**Tc00.1047053506355.10 Hexose transporter, putative in Trypanosoma cruzi [Q4DKD0]**

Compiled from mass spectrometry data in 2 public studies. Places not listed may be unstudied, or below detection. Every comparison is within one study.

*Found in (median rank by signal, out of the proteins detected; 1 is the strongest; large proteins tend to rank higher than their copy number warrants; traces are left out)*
  epimastigotes | #420 of 7500 (1 study)
  cultured cells | #400 of 1900 (1 study)
  trypomastigotes | #890 of 3400 (1 study)
  cultured cells | #1000 of 1900 (1 study)

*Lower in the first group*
  amastigote vs epimastigote stage [Trypanosoma cruzi CL Brener parasites]: 10-fold (n=8)